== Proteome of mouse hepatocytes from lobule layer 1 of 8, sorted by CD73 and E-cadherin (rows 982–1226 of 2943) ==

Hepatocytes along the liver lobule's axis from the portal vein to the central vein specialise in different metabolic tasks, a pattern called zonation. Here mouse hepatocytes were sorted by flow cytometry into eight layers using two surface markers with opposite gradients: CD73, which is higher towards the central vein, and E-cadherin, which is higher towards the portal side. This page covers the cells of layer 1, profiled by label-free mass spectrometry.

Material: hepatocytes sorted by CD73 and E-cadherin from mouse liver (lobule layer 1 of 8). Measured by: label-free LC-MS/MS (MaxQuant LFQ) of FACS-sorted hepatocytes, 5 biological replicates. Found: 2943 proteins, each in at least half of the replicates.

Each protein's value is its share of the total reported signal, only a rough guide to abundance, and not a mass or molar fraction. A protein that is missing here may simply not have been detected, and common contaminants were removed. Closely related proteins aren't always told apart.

982. Rdh9, Cis-retinol/androgen dehydrogenase type 3: 91 ppm
983. Psmc6, 26S proteasome regulatory subunit 10B: 91 ppm
984. Txnrd1, Thioredoxin reductase 1, cytoplasmic: 91 ppm
985. Steap4, Metalloreductase STEAP4: 90 ppm
986. Sugct, Succinyl-CoA:glutarate CoA-transferase: 90 ppm
987. Tmed7, Transmembrane emp24 domain-containing protein 7: 90 ppm
988. Cyp3a25, Cytochrome P450 3A25: 90 ppm
989. Abhd11, sn-1-specific diacylglycerol lipase ABHD11: 90 ppm
990. Rab6a/Rab6b, Ras-related protein Rab-6A: 90 ppm
991. Ugt3a1, UDP-glucuronosyltransferase 3A1: 90 ppm
992. Ndufb8, NADH dehydrogenase [ubiquinone] 1 beta subcomplex subunit 8, mitochondrial: 90 ppm
993. Fggy, FGGY carbohydrate kinase domain-containing protein: 89 ppm
994. Wdr1, WD repeat-containing protein 1: 89 ppm
995. Gjb1, Gap junction beta-1 protein: 89 ppm
996. Ppp1ca, Serine/threonine-protein phosphatase PP1-alpha catalytic subunit: 89 ppm
997. Gfm1, Elongation factor G, mitochondrial: 89 ppm
998. Mtx1, Metaxin-1: 89 ppm
999. Abcc3, ATP-binding cassette sub-family C member 3: 88 ppm
1000. Retsat, All-trans-retinol 13,14-reductase: 88 ppm
1001. Kynu, Kynureninase: 88 ppm
1002. Syncrip, Heterogeneous nuclear ribonucleoprotein Q: 88 ppm
1003. Txnrd2, Thioredoxin reductase 2, mitochondrial: 88 ppm
1004. Galk1, Galactokinase: 87 ppm
1005. Gne, Bifunctional UDP-N-acetylglucosamine 2-epimerase/N-acetylmannosamine kinase: 87 ppm
1006. Nme1, Nucleoside diphosphate kinase A: 87 ppm
1007. Farsb, Phenylalanine--tRNA ligase beta subunit: 87 ppm
1008. Plpbp, Pyridoxal phosphate homeostasis protein: 87 ppm
1009. Dnajb11, DnaJ homolog subfamily B member 11: 87 ppm
1010. Tbl2, Transducin beta-like protein 2: 87 ppm
1011. Apoa1, Apolipoprotein A-I: 86 ppm
1012. Rdh11, Retinol dehydrogenase 11: 86 ppm
1013. Ndufs4, NADH dehydrogenase [ubiquinone] iron-sulfur protein 4, mitochondrial: 86 ppm
1014. Eif3c, Eukaryotic translation initiation factor 3 subunit C: 86 ppm
1015. Srsf1, Serine/arginine-rich splicing factor 1: 86 ppm
1016. Hbb-b1, Hemoglobin subunit beta-1: 86 ppm
1017. Lta4h, Leukotriene A-4 hydrolase: 85 ppm
1018. Cltb, Clathrin light chain B: 85 ppm
1019. G6pc1, Glucose-6-phosphatase catalytic subunit 1: 85 ppm
1020. Ufl1, E3 UFM1-protein ligase 1: 84 ppm
1021. Pdcd6ip, Programmed cell death 6-interacting protein: 84 ppm
1022. Mia2, Melanoma inhibitory activity protein 2: 84 ppm
1023. Apoa2, Apolipoprotein A-II: 84 ppm
1024. Cyp8b1, 7-alpha-hydroxycholest-4-en-3-one 12-alpha-hydroxylase: 84 ppm
1025. Eif2s1, Eukaryotic translation initiation factor 2 subunit 1: 83 ppm
1026. Atad1, Outer mitochondrial transmembrane helix translocase: 83 ppm
1027. Ociad2, OCIA domain-containing protein 2: 83 ppm
1028. Rac1/Rac3, Ras-related C3 botulinum toxin substrate 1: 83 ppm
1029. Apmap, Adipocyte plasma membrane-associated protein: 83 ppm
1030. Lgmn, Legumain: 83 ppm
1031. Dpp7, Dipeptidyl peptidase 2: 82 ppm
1032. Psmd12, 26S proteasome non-ATPase regulatory subunit 12: 82 ppm
1033. Iars1, Isoleucine--tRNA ligase, cytoplasmic: 82 ppm
1034. Sdhd, Succinate dehydrogenase [ubiquinone] cytochrome b small subunit, mitochondrial: 82 ppm
1035. Timm9, Mitochondrial import inner membrane translocase subunit Tim9: 82 ppm
1036. Pacsin3, Protein kinase C and casein kinase II substrate protein 3: 82 ppm
1037. Arpc3, Actin-related protein 2/3 complex subunit 3: 81 ppm
1038. Mybbp1a, Myb-binding protein 1A: 81 ppm
1039. Acot12, Acetyl-coenzyme A thioesterase: 81 ppm
1040. Ptges3, Prostaglandin E synthase 3: 81 ppm
1041. Atp13a1, Endoplasmic reticulum transmembrane helix translocase: 81 ppm
1042. Cap1, Adenylyl cyclase-associated protein 1: 81 ppm
1043. Gphn, Gephyrin: 81 ppm
1044. Mavs, Mitochondrial antiviral-signaling protein: 81 ppm
1045. Afg3l2, Mitochondrial inner membrane m-AAA protease component AFG3L2: 81 ppm
1046. Ybx1, Y-box-binding protein 1: 81 ppm
1047. Endog, Endonuclease G, mitochondrial: 80 ppm
1048. Acss2, Acetyl-coenzyme A synthetase, cytoplasmic: 80 ppm
1049. Fau, Ubiquitin-like FUBI-ribosomal protein eS30 fusion protein: 80 ppm
1050. Rtcb, RNA-splicing ligase RtcB homolog: 80 ppm
1051. Lrpap1, Alpha-2-macroglobulin receptor-associated protein: 80 ppm
1052. Gcsh, Glycine cleavage system H protein, mitochondrial: 79 ppm
1053. Acat3, Acetyl-Coenzyme A acetyltransferase 3: 79 ppm
1054. Pnpt1, Polyribonucleotide nucleotidyltransferase 1, mitochondrial: 79 ppm
1055. Manba, Beta-mannosidase: 79 ppm
1056. Arl6ip1, ADP-ribosylation factor-like protein 6-interacting protein 1: 79 ppm
1057. Cttn, Src substrate cortactin: 79 ppm
1058. Snrnp200, U5 small nuclear ribonucleoprotein 200 kDa helicase: 79 ppm
1059. Shpk, Sedoheptulokinase: 78 ppm
1060. Ddx39b, Spliceosome RNA helicase Ddx39b: 78 ppm
1061. Dnaja2, DnaJ homolog subfamily A member 2: 78 ppm
1062. Abcg2, Broad substrate specificity ATP-binding cassette transporter ABCG2: 78 ppm
1063. Naca, Nascent polypeptide-associated complex subunit alpha: 78 ppm
1064. Cdc42, Cell division control protein 42 homolog: 78 ppm
1065. Cers2, Ceramide synthase 2: 78 ppm
1066. Srpra, Signal recognition particle receptor subunit alpha: 78 ppm
1067. Arpc1b, Actin-related protein 2/3 complex subunit 1B: 77 ppm
1068. Rdh16, Retinol dehydrogenase 16: 77 ppm
1069. Acot2, Acyl-coenzyme A thioesterase 2, mitochondrial: 77 ppm
1070. Eif3b, Eukaryotic translation initiation factor 3 subunit B: 77 ppm
1071. Tfam, Transcription factor A, mitochondrial: 76 ppm
1072. Ppt1, Palmitoyl-protein thioesterase 1: 76 ppm
1073. Ahcyl1/Ahcyl2, S-adenosylhomocysteine hydrolase-like protein 1: 76 ppm
1074. Rap1a, Ras-related protein Rap-1A: 76 ppm
1075. Aimp1, Aminoacyl tRNA synthase complex-interacting multifunctional protein 1: 76 ppm
1076. Srsf7, Serine/arginine-rich splicing factor 7: 75 ppm
1077. Hnrnpa1, Heterogeneous nuclear ribonucleoprotein A1: 75 ppm
1078. Lcp1, Plastin-2: 75 ppm
1079. Actn1, Alpha-actinin-1: 75 ppm
1080. Caprin1, Caprin-1: 75 ppm
1081. Kars1, Lysine--tRNA ligase: 75 ppm
1082. Gchfr, GTP cyclohydrolase 1 feedback regulatory protein: 75 ppm
1083. Nolc1, Nucleolar and coiled-body phosphoprotein 1: 75 ppm
1084. Psmd7, 26S proteasome non-ATPase regulatory subunit 7: 74 ppm
1085. Uso1, General vesicular transport factor p115: 74 ppm
1086. Serpinc1, Antithrombin-III: 74 ppm
1087. Fads2, Acyl-CoA 6-desaturase: 74 ppm
1088. Micos13, MICOS complex subunit MIC13: 74 ppm
1089. Usp5, Ubiquitin carboxyl-terminal hydrolase 5: 73 ppm
1090. Klc4, Kinesin light chain 4: 73 ppm, found in 4 of 5
1091. Ptges2, Prostaglandin E synthase 2: 73 ppm
1092. Fam162a, Protein FAM162A: 73 ppm
1093. Arsb, Arylsulfatase B: 73 ppm
1094. Ide, Insulin-degrading enzyme: 73 ppm
1095. Erp29, Endoplasmic reticulum resident protein 29: 73 ppm
1096. Asgr2, Asialoglycoprotein receptor 2: 73 ppm
1097. Dhcr24, Delta(24)-sterol reductase: 73 ppm
1098. Rab10, Ras-related protein Rab-10: 73 ppm
1099. Sf3b1, Splicing factor 3B subunit 1: 72 ppm
1100. Cobll1, Cobl-like 1: 72 ppm
1101. Prep, Prolyl endopeptidase: 72 ppm
1102. Slc35a3, Solute carrier family 35 (UDP-N-acetylglucosamine (UDP-GlcNAc) transporter), member 3: 72 ppm
1103. Atxn10, Ataxin-10: 71 ppm
1104. Igtp, Immunity-related GTPase family M protein 3: 71 ppm
1105. Erh, Enhancer of rudimentary homolog: 71 ppm
1106. Enpep, Glutamyl aminopeptidase: 71 ppm
1107. Naxd, ATP-dependent (S)-NAD(P)H-hydrate dehydratase: 71 ppm
1108. Ppif, Peptidyl-prolyl cis-trans isomerase F, mitochondrial: 71 ppm
1109. Mtdh, Protein LYRIC: 70 ppm
1110. Hprt1, Hypoxanthine-guanine phosphoribosyltransferase: 70 ppm
1111. Sfn, 14-3-3 protein sigma: 70 ppm
1112. Vkorc1, Vitamin K epoxide reductase complex subunit 1: 70 ppm
1113. Fis1, Mitochondrial fission 1 protein: 70 ppm
1114. Iyd, Iodotyrosine deiodinase 1: 70 ppm
1115. Preb, Guanine nucleotide-exchange factor SEC12: 70 ppm
1116. Tardbp, TAR DNA-binding protein 43: 69 ppm
1117. Psmd6, 26S proteasome non-ATPase regulatory subunit 6: 69 ppm
1118. Calu, Calumenin: 69 ppm
1119. Plbd1, Phospholipase B-like 1: 69 ppm
1120. Mlec, Malectin: 69 ppm
1121. Acp6, Lysophosphatidic acid phosphatase type 6: 69 ppm
1122. Pcbp2, Poly(rC)-binding protein 2: 69 ppm
1123. Slc25a21, Mitochondrial 2-oxodicarboxylate carrier: 68 ppm
1124. Faf2, FAS-associated factor 2: 68 ppm
1125. St13, Hsc70-interacting protein: 68 ppm
1126. Abcb7, Iron-sulfur clusters transporter ABCB7, mitochondrial: 68 ppm
1127. Cyp2c68, Cytochrome P450, family 2, subfamily c, polypeptide 68: 68 ppm
1128. Rab18, Ras-related protein Rab-18: 68 ppm
1129. Nat8f1, N-acetyltransferase 8 (GCN5-related) family member 1: 68 ppm
1130. Lasp1, LIM and SH3 domain protein 1: 67 ppm
1131. Rars1, Arginine--tRNA ligase, cytoplasmic: 67 ppm
1132. Tmed2, Transmembrane emp24 domain-containing protein 2: 67 ppm
1133. Upb1, Beta-ureidopropionase: 67 ppm
1134. Timm50, Mitochondrial import inner membrane translocase subunit TIM50: 67 ppm
1135. Pfkfb1, 6-phosphofructo-2-kinase/fructose-2,6-bisphosphatase 1: 67 ppm
1136. Eif2s2, Eukaryotic translation initiation factor 2 subunit 2: 67 ppm
1137. Upf1, Regulator of nonsense transcripts 1: 67 ppm
1138. Arpc1a, Actin-related protein 2/3 complex subunit 1A: 66 ppm
1139. Psmd3, 26S proteasome non-ATPase regulatory subunit 3: 66 ppm
1140. Cluh, Clustered mitochondria protein homolog: 66 ppm
1141. Mcee, Methylmalonyl-CoA epimerase, mitochondrial: 66 ppm
1142. Sec24a, Protein transport protein Sec24A: 66 ppm
1143. Cryzl2, Quinone oxidoreductase-like protein 2: 66 ppm
1144. Capza2, F-actin-capping protein subunit alpha-2: 65 ppm
1145. Ndufb11, NADH dehydrogenase [ubiquinone] 1 beta subcomplex subunit 11, mitochondrial: 65 ppm
1146. Cyp2c40, Cytochrome P450 2C40: 65 ppm
1147. Actr2, Actin-related protein 2: 65 ppm
1148. Tmco1, Calcium load-activated calcium channel: 65 ppm
1149. Napa, Alpha-soluble NSF attachment protein: 65 ppm
1150. Ywhaq, 14-3-3 protein theta: 64 ppm
1151. Cstb, Cystatin-B: 64 ppm
1152. H2-D1, H-2 class I histocompatibility antigen, D-B alpha chain: 64 ppm
1153. Serpina1d, Alpha-1-antitrypsin 1-4: 64 ppm
1154. Ndufv3, NADH:ubiquinone oxidoreductase core subunit V3: 63 ppm
1155. Prpf8, Pre-mRNA-processing-splicing factor 8: 63 ppm
1156. Srp72, Signal recognition particle subunit SRP72: 63 ppm
1157. Ankrd11, Ankyrin repeat domain-containing protein 11: 63 ppm
1158. Scfd1, Sec1 family domain-containing protein 1: 63 ppm
1159. Ddi2, Protein DDI1 homolog 2: 63 ppm
1160. G3bp1, Ras GTPase-activating protein-binding protein 1: 63 ppm
1161. Macrod1, ADP-ribose glycohydrolase MACROD1: 62 ppm
1162. Slc38a3, Sodium-coupled neutral amino acid transporter 3: 62 ppm
1163. Arhgdia, Rho GDP-dissociation inhibitor 1: 62 ppm
1164. Cndp2, Cytosolic non-specific dipeptidase: 62 ppm
1165. Paqr9, Membrane progesterone receptor epsilon: 62 ppm
1166. Ndufaf2, NADH dehydrogenase [ubiquinone] 1 alpha subcomplex assembly factor 2: 62 ppm
1167. RTRAF, RNA transcription, translation and transport factor protein: 62 ppm
1168. Scarb2, Lysosome membrane protein 2: 61 ppm
1169. Dync1h1, Cytoplasmic dynein 1 heavy chain 1: 61 ppm
1170. Aldh16a1, Aldehyde dehydrogenase family 16 member A1: 61 ppm
1171. Rbp4, Retinol-binding protein 4: 61 ppm
1172. Fkbp8, Peptidyl-prolyl cis-trans isomerase FKBP8: 61 ppm
1173. Mtnd4, NADH-ubiquinone oxidoreductase chain 4: 60 ppm
1174. Taco1, Translational activator of cytochrome c oxidase 1: 60 ppm
1175. Atic, Bifunctional purine biosynthesis protein ATIC: 60 ppm
1176. Ube2n, Ubiquitin-conjugating enzyme E2 N: 60 ppm
1177. Snrpd1, Small nuclear ribonucleoprotein Sm D1: 60 ppm
1178. Coq6, Ubiquinone biosynthesis monooxygenase COQ6, mitochondrial: 59 ppm
1179. Ube2l3, Ubiquitin-conjugating enzyme E2 L3: 59 ppm
1180. Ndufb6, NADH dehydrogenase [ubiquinone] 1 beta subcomplex subunit 6: 59 ppm
1181. Tpp2, Tripeptidyl-peptidase 2: 59 ppm
1182. Coro1b, Coronin-1B: 59 ppm
1183. Napg, Gamma-soluble NSF attachment protein: 59 ppm
1184. Apeh, Acylamino-acid-releasing enzyme: 58 ppm
1185. FAM120A, Constitutive coactivator of PPAR-gamma-like protein 1: 58 ppm
1186. C6, Complement component C6: 58 ppm
1187. Chchd2, Coiled-coil-helix-coiled-coil-helix domain-containing protein 2: 58 ppm
1188. Pter, N-acetyltaurine hydrolase: 58 ppm
1189. Rtn4ip1, NAD(P)H oxidoreductase RTN4IP1, mitochondrial: 58 ppm
1190. Dhx15, ATP-dependent RNA helicase DHX15: 58 ppm
1191. Acp5, Tartrate-resistant acid phosphatase type 5: 58 ppm
1192. Isoc1, Isochorismatase domain-containing protein 1: 58 ppm
1193. Rab8a, Ras-related protein Rab-8A: 57 ppm
1194. Aox1, Aldehyde oxidase 1: 57 ppm
1195. Snu13, NHP2-like protein 1: 57 ppm
1196. Kif13b, Kinesin family member 13B: 57 ppm
1197. Cgn, Cingulin: 57 ppm
1198. Ssbp1, Single-stranded DNA-binding protein, mitochondrial: 57 ppm
1199. Capzb, F-actin-capping protein subunit beta: 57 ppm
1200. Ttn, Titin: 57 ppm
1201. Soat2, Sterol O-acyltransferase 2: 57 ppm
1202. Gss, Glutathione synthetase: 57 ppm
1203. Ifi47, GTP-binding protein: 57 ppm
1204. Rab1b, Ras-related protein Rab-1B: 57 ppm
1205. Eif3f, Eukaryotic translation initiation factor 3 subunit F: 57 ppm
1206. Ywhab, 14-3-3 protein beta/alpha: 57 ppm
1207. Apoo, MICOS complex subunit Mic26: 57 ppm
1208. Dap3, Small ribosomal subunit protein mS29: 56 ppm
1209. Anxa4, Annexin A4: 56 ppm
1210. Epb41, Protein 4.1: 56 ppm
1211. Pck1, Phosphoenolpyruvate carboxykinase, cytosolic [GTP]: 56 ppm
1212. Tmem33, Transmembrane protein 33: 56 ppm
1213. Snrpd2, Small nuclear ribonucleoprotein Sm D2: 56 ppm
1214. Srp68, Signal recognition particle subunit SRP68: 56 ppm
1215. Mix23, Protein MIX23: 56 ppm
1216. Abce1, ATP-binding cassette sub-family E member 1: 56 ppm
1217. Cnbp, CCHC-type zinc finger nucleic acid binding protein: 56 ppm
1218. Alyref/Alyref2, THO complex subunit 4: 56 ppm
1219. Sfxn2, Sideroflexin-2: 55 ppm
1220. Eif4a3, Eukaryotic initiation factor 4A-III: 55 ppm
1221. Gclm, Glutamate--cysteine ligase regulatory subunit: 55 ppm
1222. Acaca, Acetyl-CoA carboxylase 1: 55 ppm
1223. Cyp4a12b, Cytochrome P450 4A12B: 55 ppm
1224. Eif3i, Eukaryotic translation initiation factor 3 subunit I: 55 ppm
1225. Anp32a, Acidic leucine-rich nuclear phosphoprotein 32 family member A: 55 ppm
1226. Prpf19, Pre-mRNA-processing factor 19: 55 ppm